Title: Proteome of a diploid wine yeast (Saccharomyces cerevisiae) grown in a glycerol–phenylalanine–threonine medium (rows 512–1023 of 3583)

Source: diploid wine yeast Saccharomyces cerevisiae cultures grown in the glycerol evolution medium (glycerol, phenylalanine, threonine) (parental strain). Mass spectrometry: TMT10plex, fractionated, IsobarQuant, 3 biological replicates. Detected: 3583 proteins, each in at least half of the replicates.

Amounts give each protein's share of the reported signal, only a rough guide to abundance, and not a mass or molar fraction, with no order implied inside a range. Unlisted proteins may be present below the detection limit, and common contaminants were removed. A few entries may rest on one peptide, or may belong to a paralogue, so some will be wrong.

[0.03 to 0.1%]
- AAT2 Aspartate aminotransferase, cytoplasmic
- ABP140 tRNA(Thr) (cytosine(32)-N(3))-methyltransferase
- ACO2 Homocitrate dehydratase, mitochondrial
- ACS2 Acetyl-coenzyme A synthetase 2
- ADE12 Adenylosuccinate synthetase
- ADE16 Bifunctional purine biosynthesis protein ADE16
- ADE4 Amidophosphoribosyltransferase
- ADP1 Probable ATP-dependent permease
- AFG3 Mitochondrial inner membrane m-AAA protease component YTA10
- AGX1 Alanine--glyoxylate aminotransferase 1
- AHP1 Peroxiredoxin AHP1
- AIM17 Probable oxidoreductase AIM17
- AIM24 Altered inheritance of mitochondria protein 24, mitochondrial
- AIM29 Altered inheritance rate of mitochondria protein 29
- AIP1 Actin-interacting protein 1
- ALD5 Aldehyde dehydrogenase 5, mitochondrial
- AMD1 AMP deaminase
- APE4 Aspartyl aminopeptidase 4
- ARC18 Actin-related protein 2/3 complex subunit 3
- ARE2 Sterol O-acyltransferase 2
- ARO10 Transaminated amino acid decarboxylase
- ARO2 Chorismate synthase ARO2
- ARO4 Phospho-2-dehydro-3-deoxyheptonate aldolase, tyrosine-inhibited
- ARP4 Actin-related protein 4
- ARX1 Probable metalloprotease ARX1
- ASN1 Asparagine synthetase [glutamine-hydrolyzing] 1
- ATG42 Vacuolar serine-type carboxypeptidase ATG42
- ATO3 Ammonia transport outward protein 3
- ATP11 Protein ATP11, mitochondrial
- ATP20 ATP synthase subunit g, mitochondrial
- BDF1 Bromodomain-containing factor 1
- BDP1 Transcription factor TFIIIB component B''
- BEM2 GTPase-activating protein BEM2/IPL2
- BGL2 Glucan 1,3-beta-glucosidase
- BMH2 Protein BMH2
- BNA5 Kynureninase
- BPT1 Bile pigment transporter 1
- BRO1 Vacuolar-sorting protein BRO1
- BZZ1 Protein BZZ1
- CAF16 CCR4-associated factor 16
- CBP3 Protein CBP3, mitochondrial
- CBP4 Assembly factor CBP4
- CBP6 Cytochrome B pre-mRNA-processing protein 6
- CBR1 NADH-cytochrome b5 reductase 1
- CCR4 CCR4-Not complex 3'-5'-exoribonuclease subunit Ccr4
- CCT3 T-complex protein 1 subunit gamma
- CCT4 T-complex protein 1 subunit delta
- CCT8 T-complex protein 1 subunit theta
- CDC28 Cyclin-dependent kinase 1
- CDC33 Eukaryotic translation initiation factor 4E
- CDC39 General negative regulator of transcription subunit 1
- CHZ1 Histone H2A.Z-specific chaperone CHZ1
- CIC1 Proteasome-interacting protein CIC1
- CIR2 Probable electron transfer flavoprotein-ubiquinone oxidoreductase, mitochondrial
- CIT2 Citrate synthase, peroxisomal
- CNA1 Serine/threonine-protein phosphatase 2B catalytic subunit A1
- COF1 Cofilin
- COP1 Coatomer subunit alpha
- COX15 Heme A synthase COX15
- COX6 Cytochrome c oxidase subunit 6, mitochondrial
- CPR3 Peptidyl-prolyl cis-trans isomerase C, mitochondrial
- CPR6 Peptidyl-prolyl cis-trans isomerase CPR6
- CRC1 Mitochondrial carnitine carrier
- CRN1 Coronin-like protein
- CRZ1 Transcriptional regulator CRZ1
- CWH41 Mannosyl-oligosaccharide glucosidase
- CYB2 L-lactate dehydrogenase (cytochrome)
- CYC7 Cytochrome c isoform 2
- DBP10 ATP-dependent RNA helicase DBP10
- DBP3 ATP-dependent RNA helicase DBP3
- DCS1 m7GpppX diphosphatase
- DIS3 Exosome complex exonuclease DIS3
- DLD1 D-lactate dehydrogenase [cytochrome] 1, mitochondrial
- DLD2 D-2-hydroxyglutarate--pyruvate transhydrogenase DLD2
- DNM1 Dynamin-related protein DNM1
- DOA1 Protein DOA1
- DOG2 2-deoxyglucose-6-phosphate phosphatase 2
- DOS2 Protein DOS2
- DPH5 Diphthine methyl ester synthase
- DST1 Transcription elongation factor S-II
- EBP2 rRNA-processing protein EBP2
- ECM21 Protein ECM21
- EDC3 Enhancer of mRNA-decapping protein 3
- EGD2 Nascent polypeptide-associated complex subunit alpha
- EHD3 Small ribosomal subunit protein mS47
- ELP2 Elongator complex protein 2
- EMC2 ER membrane protein complex subunit 2
- EMP47 Protein EMP47
- ENP1 Essential nuclear protein 1
- ENT3 Epsin-3
- ERG8 Phosphomevalonate kinase
- FAA2 Long-chain-fatty-acid--CoA ligase 2
- FBP26 Fructose-2,6-bisphosphatase
- FMP10 Uncharacterized mitochondrial membrane protein FMP10
- FPR3 Peptidyl-prolyl cis-trans isomerase
- FRA1 Putative Xaa-Pro aminopeptidase FRA1
- FTR1 Plasma membrane iron permease
- GAR1 H/ACA ribonucleoprotein complex subunit GAR1
- GCD7 Translation initiation factor eIF2B subunit beta
- GDH3 NADP-specific glutamate dehydrogenase 2
- GET4 Golgi to ER traffic protein 4
- GGA2 ADP-ribosylation factor-binding protein GGA2
- GLC8 Protein GLC8
- GLG1 Glycogenin-1
- GLN1 Glutamine synthetase
- GLO2 Hydroxyacylglutathione hydrolase, cytoplasmic isozyme
- GPA2 Guanine nucleotide-binding protein alpha-2 subunit
- GPD2 Glycerol-3-phosphate dehydrogenase [NAD(+)] 2, mitochondrial
- GPM2 Phosphoglycerate mutase 2
- GPP1 Glycerol-1-phosphate phosphohydrolase 1
- GPP2 Glycerol-1-phosphate phosphohydrolase 2
- GRX1 Glutaredoxin-1
- GRX2 Glutaredoxin-2
- GSH1 Glutamate--cysteine ligase
- GSY1 Glycogen [starch] synthase isoform 1
- GSY2 Glycogen [starch] synthase isoform 2
- GUK1 Guanylate kinase
- GYP7 GTPase-activating protein GYP7
- HAS1 ATP-dependent RNA helicase HAS1
- HEM14 Protoporphyrinogen oxidase
- HEM15 Ferrochelatase, mitochondrial
- HER1 HMG2-induced ER-remodeling protein 1
- HHT1 Histone H3
- HIS7 Imidazole glycerol phosphate synthase hisHF
- HNT1 Adenosine 5'-monophosphoramidase HNT1
- HPT1 Hypoxanthine-guanine phosphoribosyltransferase
- HSC82 ATP-dependent molecular chaperone HSC82
- HSE1 Class E vacuolar protein-sorting machinery protein HSE1
- HSP10 10 kDa heat shock protein, mitochondrial
- HSP31 Glutathione-independent glyoxalase HSP31
- HTA1 Histone H2A.1
- HTB1 Histone H2B.1
- HTB2 Histone H2B.2
- HXK2 Hexokinase-2
- HXT5 Probable glucose transporter HXT5
- ICL2 Mitochondrial 2-methylisocitrate lyase ICL2
- IDH1 Isocitrate dehydrogenase [NAD] subunit 1, mitochondrial
- IDH2 Isocitrate dehydrogenase [NAD] subunit 2, mitochondrial
- IDP3 Isocitrate dehydrogenase [NADP]
- IES2 Ino eighty subunit 2
- IKI3 Elongator complex protein 1
- ILV1 Threonine dehydratase, mitochondrial
- IMD3 Inosine-5'-monophosphate dehydrogenase 3
- IMH1 Golgin IMH1
- INH1 F(1)-ATPase inhibitor IF(1), mitochondrial
- KAP123 Importin subunit beta-4
- KES1 Oxysterol-binding protein homolog 4
- KRE33 RNA cytidine acetyltransferase
- KRI1 Protein KRI1
- LAP2 Leucine aminopeptidase 2
- LAP3 Cysteine proteinase 1, mitochondrial
- LHP1 La protein homolog
- LOC1 60S ribosomal subunit assembly/export protein LOC1
- LSC1 Succinate--CoA ligase [ADP-forming] subunit alpha, mitochondrial
- LSO2 Protein LSO2
- LYS4 Homoaconitase, mitochondrial
- MAK21 Ribosome biogenesis protein MAK21
- MAS1 Mitochondrial-processing peptidase subunit beta
- MAS2 Mitochondrial-processing peptidase subunit alpha
- MCK1 Protein kinase MCK1
- MCM4 DNA replication licensing factor MCM4
- MCM6 DNA replication licensing factor MCM6
- MDH2 Malate dehydrogenase, cytoplasmic
- MDJ1 DnaJ homolog 1, mitochondrial
- MDM38 Mitochondrial distribution and morphology protein 38
- MDN1 Midasin
- MGM1 Dynamin-like GTPase MGM1, mitochondrial
- MGM101 Mitochondrial genome maintenance protein MGM101
- MHO1 MEMO1 family protein MHO1
- MHT1 Homocysteine S-methyltransferase 1
- MIA40 Mitochondrial intermembrane space import and assembly protein 40
- MIC19 MICOS complex subunit MIC19
- MIC27 MICOS complex subunit MIC27
- MIC60 MICOS complex subunit MIC60
- MKT1 Post-transcriptional regulator MKT1
- MLC1 Myosin light chain 1
- MMF1 Protein MMF1, mitochondrial
- MNN4 Mannosyltransferase regulator 4
- MNP1 Large ribosomal subunit protein bL12m
- MPM1 Mitochondrial peculiar membrane protein 1
- MPP10 U3 small nucleolar RNA-associated protein MPP10
- MRP1 Small ribosomal subunit protein mS43
- MRP51 Small ribosomal subunit protein bS1m
- MRP7 Large ribosomal subunit protein bL27m
- MRPL17 Large ribosomal subunit protein mL46
- MRPL3 Large ribosomal subunit protein mL44
- MRPS17 Small ribosomal subunit protein uS17m
- MRPS28 Small ribosomal subunit protein uS15m
- MRPS35 Small ribosomal subunit protein mS45
- MRT4 Ribosome assembly factor MRT4
- MSC3 Meiotic sister-chromatid recombination protein 3
- MSH2 DNA mismatch repair protein MSH2
- MTR4 ATP-dependent RNA helicase DOB1
- MYO2 Myosin-2
- MYO3 Myosin-3
- MYO4 Myosin-4
- MYO5 Myosin-5
- NCL1 Multisite-specific tRNA:(cytosine-C(5))-methyltransferase
- NDI1 Rotenone-insensitive NADH-ubiquinone oxidoreductase, mitochondrial
- NET1 Nucleolar protein NET1
- NHP2 H/ACA ribonucleoprotein complex subunit NHP2
- NHP6A Non-histone chromosomal protein 6A
- NIT3 Omega-amidase NIT3
- NMA111 Pro-apoptotic serine protease NMA111
- NMD2 Nonsense-mediated mRNA decay protein 2
- NOG1 Nucleolar GTP-binding protein 1
- NOP12 Nucleolar protein 12
- NOP7 Pescadillo homolog
- NOP9 Nucleolar protein 9
- NPL3 Serine/arginine (SR)-type shuttling mRNA binding protein NPL3
- NPL6 Chromatin structure-remodeling complex subunit RSC7
- NSR1 Nuclear localization sequence-binding protein
- NTH2 Probable trehalase
- NUP159 Nucleoporin NUP159
- NUP57 Nucleoporin NUP57
- NUP84 Nucleoporin NUP84
- ODC1 Mitochondrial 2-oxodicarboxylate carrier 1
- OLE1 Acyl-CoA desaturase 1
- OMA1 Mitochondrial metalloendopeptidase OMA1
- OSH7 Oxysterol-binding protein homolog 7
- OYE2 NADPH dehydrogenase 2
- PAA1 Polyamine N-acetyltransferase 1
- PAF1 RNA polymerase II-associated protein 1
- PAM16 Mitochondrial import inner membrane translocase subunit TIM16
- PAT1 Deadenylation-dependent mRNA-decapping factor PAT1
- PBY1 Probable tubulin--tyrosine ligase PBY1
- PCK1 Phosphoenolpyruvate carboxykinase (ATP)
- PCT1 Choline-phosphate cytidylyltransferase
- PDB1 Pyruvate dehydrogenase E1 component subunit beta, mitochondrial
- PDR16 Phosphatidylinositol transfer protein PDR16
- PEP1 Vacuolar protein sorting/targeting protein VPS10
- PET123 Small ribosomal subunit protein mS26
- PFK26 6-phosphofructo-2-kinase 1
- PHB1 Prohibitin-1
- PHB2 Prohibitin-2
- PHO2 Regulatory protein PHO2
- PHO86 Inorganic phosphate transporter PHO86
- PHO88 SRP-independent targeting protein 3
- PKC1 Protein kinase C-like 1
- PMA1 Plasma membrane ATPase 1
- PNS1 Protein PNS1
- POM152 Nucleoporin POM152
- POT1 3-ketoacyl-CoA thiolase, peroxisomal
- PRD1 Saccharolysin
- PRE2 Proteasome subunit beta type-5
- PRE4 Proteasome subunit beta type-7
- PRE7 Proteasome subunit beta type-6
- PRE8 Proteasome subunit alpha type-2
- PRO3 Pyrroline-5-carboxylate reductase
- PRS1 Ribose-phosphate pyrophosphokinase 1
- PRS3 Ribose-phosphate pyrophosphokinase 3
- PST2 Protoplast secreted protein 2
- PUF3 mRNA-binding protein PUF3
- PUF6 Pumilio homology domain family member 6
- PUP1 Proteasome subunit beta type-2
- PUP2 Proteasome subunit alpha type-5
- PUS1 tRNA pseudouridine synthase 1
- PYC1 Pyruvate carboxylase 1
- PYC2 Pyruvate carboxylase 2
- PYP1 Polyol phosphate phosphatase PYP1
- RAD27 Flap endonuclease 1
- RBG2 Ribosome-interacting GTPase 2
- RET2 Coatomer subunit delta
- RFC1 Replication factor C subunit 1
- RGC1 Regulator of the glycerol channel 1
- RGI1 Respiratory growth induced protein 1
- RIM1 Single-stranded DNA-binding protein RIM1, mitochondrial
- RNR1 Ribonucleoside-diphosphate reductase large chain 1
- RNY1 Ribonuclease T2-like
- ROK1 ATP-dependent RNA helicase ROK1
- RPA49 DNA-directed RNA polymerase I subunit RPA49
- RPL15A Large ribosomal subunit protein eL15A
- RPL23A Large ribosomal subunit protein uL14A
- RPL24A Large ribosomal subunit protein eL24A
- RPL27A Large ribosomal subunit protein eL27A
- RPL28 Large ribosomal subunit protein uL15
- RPL30 Large ribosomal subunit protein eL30
- RPL37A Large ribosomal subunit protein eL37A
- RPL42A Large ribosomal subunit protein eL42A
- RPN11 Ubiquitin carboxyl-terminal hydrolase RPN11
- RPN5 26S proteasome regulatory subunit RPN5
- RPN6 26S proteasome regulatory subunit RPN6
- RPN7 26S proteasome regulatory subunit RPN7
- RPN8 26S proteasome regulatory subunit RPN8
- RPN9 26S proteasome regulatory subunit RPN9
- RPO31 DNA-directed RNA polymerase III subunit RPC1
- RPS12 Small ribosomal subunit protein eS12
- RPS13 Small ribosomal subunit protein uS15
- RPS27A Small ribosomal subunit protein eS27A
- RPS28B Small ribosomal subunit protein eS28B
- RPS31 Ubiquitin-ribosomal protein eS31 fusion protein
- RPS7A Small ribosomal subunit protein eS7A
- RPS7B Small ribosomal subunit protein eS7B
- RPT2 26S proteasome regulatory subunit 4 homolog
- RPT5 26S proteasome regulatory subunit 6A
- RQC2 Ribosome quality control complex subunit 2
- RRF1 Ribosome-recycling factor, mitochondrial
- RRP1 Ribosomal RNA-processing protein 1
- RRP3 ATP-dependent rRNA helicase RRP3
- RSC2 Chromatin structure-remodeling complex subunit RSC2
- RSC9 Chromatin structure-remodeling complex subunit RSC9
- RSM7 Small ribosomal subunit protein uS7m
- RTC3 Restriction of telomere capping protein 3
- RTF1 RNA polymerase-associated protein RTF1
- RTG2 Retrograde regulation protein 2
- RTN1 Reticulon-like protein 1
- RTS1 Serine/threonine-protein phosphatase 2A 56 kDa regulatory subunit delta isoform
- SAM1 S-adenosylmethionine synthase 1
- SCL1 Proteasome subunit alpha type-1
- SCS2 Vesicle-associated membrane protein-associated protein SCS2
- SDH2 Succinate dehydrogenase [ubiquinone] iron-sulfur subunit, mitochondrial
- SDS23 Protein SDS23
- SDS24 Protein SDS24
- SEC14 SEC14 cytosolic factor
- SEC17 Alpha-soluble NSF attachment protein
- SEC61 Protein transport protein SEC61
- SEC7 ADP-ribosylation factor guanine nucleotide-exchange factor SEC7
- SER1 Phosphoserine aminotransferase
- SER33 D-3-phosphoglycerate dehydrogenase 2
- SFC1 Succinate/fumarate mitochondrial transporter
- SGN1 RNA-binding protein SGN1
- SGV1 Serine/threonine-protein kinase BUR1
- SHE10 Outer spore wall assembly protein SHE10
- SHP1 UBX domain-containing protein 1
- SHS1 Seventh homolog of septin 1
- SKI2 Antiviral helicase SKI2
- SLA2 Protein SLA2
- SMC3 Structural maintenance of chromosomes protein 3
- SMT3 Ubiquitin-like protein SMT3
- SMY1 Kinesin-related protein SMY1
- SNF1 Carbon catabolite-derepressing protein kinase
- SNF4 5'-AMP-activated protein kinase subunit gamma
- SNO4 Probable glutathione-independent glyoxalase SNO4
- SNZ1 Pyridoxal 5'-phosphate synthase subunit SNZ1
- SOD2 Superoxide dismutase [Mn], mitochondrial
- SPG4 Stationary phase protein 4
- SPN1 Transcription factor SPN1
- SPT16 FACT complex subunit SPT16
- SRM1 Guanine nucleotide exchange factor SRM1
- SRP1 Importin subunit alpha
- SRP68 Signal recognition particle subunit SRP68
- SRV2 Adenylyl cyclase-associated protein
- STE23 A-factor-processing enzyme
- STE24 CAAX prenyl protease 1
- STF1 F(1)-ATPase inhibitor STF1, mitochondrial
- STO1 Nuclear cap-binding protein complex subunit 1
- TAF12 SAGA complex/transcription factor TFIID complex subunit TAF12
- TAF14 Transcription initiation factor TFIID subunit 14
- TBF1 Protein TBF1
- TCD2 tRNA threonylcarbamoyladenosine dehydratase 2
- TDH3 Glyceraldehyde-3-phosphate dehydrogenase 3
- THR1 Homoserine kinase
- TIF11 Eukaryotic translation initiation factor 1A
- TIM9 Mitochondrial import inner membrane translocase subunit TIM9
- TLG2 t-SNARE affecting a late Golgi compartment protein 2
- TMA108 Protein TMA108
- TOM1 E3 ubiquitin-protein ligase TOM1
- TOM40 Mitochondrial import receptor subunit TOM40
- TOM71 Protein TOM71
- TOP2 DNA topoisomerase 2
- TPA1 Prolyl 3,4-dihydroxylase TPA1
- TPM1 Tropomyosin-1
- TRA1 SAGA complex/NuA4 acetyltransferase complex subunit TRA1
- TRP2 Anthranilate synthase component 1
- TRP3 Multifunctional tryptophan biosynthesis protein
- TRX2 Thioredoxin-2
- TUF1 Elongation factor Tu, mitochondrial
- TUP1 General transcriptional corepressor TUP1
- UBC1 Ubiquitin-conjugating enzyme E2 1
- UBP15 Ubiquitin carboxyl-terminal hydrolase 15
- UBP2 Ubiquitin carboxyl-terminal hydrolase 2
- UIP4 ULP1-interacting protein 4
- UME1 Transcriptional regulatory protein UME1
- URA1 Dihydroorotate dehydrogenase (fumarate)
- URA7 CTP synthase 1
- USO1 Intracellular protein transport protein USO1
- UTP22 U3 small nucleolar RNA-associated protein 22
- UTP7 U3 small nucleolar RNA-associated protein 7
- VID30 GID complex subunit 1
- VIP1 Inositol hexakisphosphate and diphosphoinositol-pentakisphosphate kinase
- VMA5 V-type proton ATPase subunit C
- VMA8 V-type proton ATPase subunit D
- VPS13 Intermembrane lipid transfer protein VPS13
- VPS17 Vacuolar protein sorting-associated protein 17
- VPS29 Vacuolar protein sorting-associated protein 29
- VPS4 Vacuolar protein sorting-associated protein 4
- VTC4 Vacuolar transporter chaperone complex subunit 4
- VTI1 t-SNARE VTI1
- WRS1 Tryptophan--tRNA ligase, cytoplasmic
- YAT1 Putative mitochondrial carnitine O-acetyltransferase
- YBL036C Pyridoxal phosphate homeostasis protein
- YBT1 ATP-dependent bile acid permease
- YCF1 Metal resistance protein YCF1
- YCR102C Uncharacterized protein YCR102C
- YDL218W Uncharacterized membrane protein YDL218W
- YER079W Uncharacterized protein YER079W
- YER156C MYG1 protein YER156C
- YFR006W Uncharacterized peptidase YFR006W
- YGR201C Putative elongation factor 1 gamma homolog
- YHR020W Putative proline--tRNA ligase YHR020W
- YHR097C Uncharacterized protein YHR097C
- YHR112C Uncharacterized trans-sulfuration enzyme YHR112C
- YIL077C PUP1 protein homolog
- YKL018C-A Uncharacterized protein YKL018C-A
- YKL100C Probable intramembrane protease YKL100C
- YKL187C Uncharacterized protein YKL187C
- YLR345W Putative 6-phosphofructo-2-kinase/fructose-2,6-bisphosphatase YLR345W
- YMR114C Abasic site processing protein YMR114C
- YMR31 Alpha-ketoglutarate dehydrogenase subunit 4, mitochondrial
- YMR315W Uncharacterized protein YMR315W
- YNR034W-A Uncharacterized protein YNR034W-A
- YOL057W Probable dipeptidyl peptidase 3
- YOP1 Protein YOP1
- YPL225W Protein PBDC1 homolog
- YPR098C Uncharacterized mitochondrial outer membrane protein YPR098C
- YPR148C Uncharacterized protein YPR148C
- YPR172W Pyridoxamine 5'-phosphate oxidase homolog
- YPT1 GTP-binding protein YPT1
- YRB1 Ran-specific GTPase-activating protein 1
- YRO2 Protein YRO2
- ZEO1 Protein ZEO1
- ZTA1 Probable quinone oxidoreductase

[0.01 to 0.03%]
- ADH6 NADP-dependent alcohol dehydrogenase 6
- ADO1 Adenosine kinase
- AKL1 Serine/threonine-protein kinase AKL1
- ALG9 Alpha-1,2-mannosyltransferase ALG9
- ALO1 D-arabinono-1,4-lactone oxidase
- ALT1 Alanine aminotransferase, mitochondrial
- AOS1 DNA damage tolerance protein RHC31
- APL2 AP-1 complex subunit beta-1
- APT1 Adenine phosphoribosyltransferase 1
- ARP5 Actin-related protein 5
- ARP8 Actin-like protein ARP8
- ATG20 Autophagy-related protein 20
- ATX1 Copper chaperone ATX1
- BMH1 Protein BMH1
- CCP1 Cytochrome c peroxidase, mitochondrial
- CDC21 Thymidylate synthase
- CHO2 Phosphatidylethanolamine N-methyltransferase
- CNM67 Chaotic nuclear migration protein 67
- CYC1 Cytochrome c isoform 1
- CYT1 Cytochrome c1, heme protein, mitochondrial
- DIA4 Serine--tRNA ligase, mitochondrial
- DOP1 Protein DOP1
- DOT5 Peroxiredoxin DOT5
- ECM33 Cell wall protein ECM33
- EMC1 ER membrane protein complex subunit 1
- ERG9 Squalene synthase ERG9
- FCF2 rRNA-processing protein FCF2
- FDC1 Ferulic acid decarboxylase 1
- GCV1 Aminomethyltransferase, mitochondrial
- GDH1 NADP-specific glutamate dehydrogenase 1
- GIS2 Zinc finger protein GIS2
- GRE2 NADPH-dependent methylglyoxal reductase GRE2
- HEK2 Heterogeneous nuclear rnp K-like protein 2
- HIS5 Histidinol-phosphate aminotransferase
- HOM3 Aspartokinase
- HSP82 ATP-dependent molecular chaperone HSP82
- IGO1 mRNA stability protein IGO1
- IMD4 Inosine-5'-monophosphate dehydrogenase 4
- KIN1 Serine/threonine protein kinase KIN1
- LSG1 Large subunit GTPase 1
- LYS20 Homocitrate synthase, cytosolic isozyme
- MCP2 ABC1 family protein MCP2
- MLP2 Protein MLP2
- MNN9 Mannan polymerase complexes subunit MNN9
- MRPL4 Large ribosomal subunit protein uL29m
- NAN1 NET1-associated nuclear protein 1
- NUP188 Nucleoporin NUP188
- NVJ2 Nucleus-vacuole junction protein 2
- OSH6 Oxysterol-binding protein homolog 6
- PAP1 Poly(A) polymerase
- PEP4 Saccharopepsin
- PKH1 Serine/threonine-protein kinase PKH1
- POB3 FACT complex subunit POB3
- POL30 Proliferating cell nuclear antigen
- PRE9 Proteasome subunit alpha type-3
- PRS5 Ribose-phosphate pyrophosphokinase 5
- PSP2 Protein PSP2
- QRI1 UDP-N-acetylglucosamine pyrophosphorylase
- RAS1 Ras-like protein 1
- RNA1 Ran GTPase-activating protein 1
- RPL38 Large ribosomal subunit protein eL38
- RPT1 26S proteasome regulatory subunit 7 homolog
- RTT103 Regulator of Ty1 transposition protein 103
- RVS167 Reduced viability upon starvation protein 167
- SEC1 Protein transport protein SEC1
- SEC13 Protein transport protein SEC13
- SEC62 Translocation protein SEC62
- SEC63 Protein translocation protein SEC63
- SFM1 Protein arginine N-methyltransferase SFM1
- SIN3 Transcriptional regulatory protein SIN3
- SMD1 Small nuclear ribonucleoprotein Sm D1
- SNF7 Vacuolar-sorting protein SNF7
- SPE3 Spermidine synthase SPE3
- SPS19 Peroxisomal 2,4-dienoyl-CoA reductase SPS19 [(3E)-enoyl-CoA-producing]
- SSH1 Sec sixty-one protein homolog
- STT3 Dolichyl-diphosphooligosaccharide--protein glycosyltransferase subunit STT3
- TDA3 Putative oxidoreductase TDA3
- TDH2 Glyceraldehyde-3-phosphate dehydrogenase 2
- TGL4 Triacylglycerol lipase 4
- TIM50 Mitochondrial import inner membrane translocase subunit TIM50
- TPS3 Trehalose synthase complex regulatory subunit TPS3
- TRR1 Thioredoxin reductase 1
- TUM1 Thiosulfate sulfurtransferase TUM1
- UTP21 U3 small nucleolar RNA-associated protein 21
- WBP1 Dolichyl-diphosphooligosaccharide--protein glycosyltransferase subunit WBP1
- YER010C 4-hydroxy-4-methyl-2-oxoglutarate aldolase
- YIL108W Putative zinc metalloproteinase YIL108W
- YLH47 LETM1 domain-containing protein YLH47, mitochondrial
- YMR178W Uncharacterized protein YMR178W
- YOR289W Uncharacterized protein YOR289W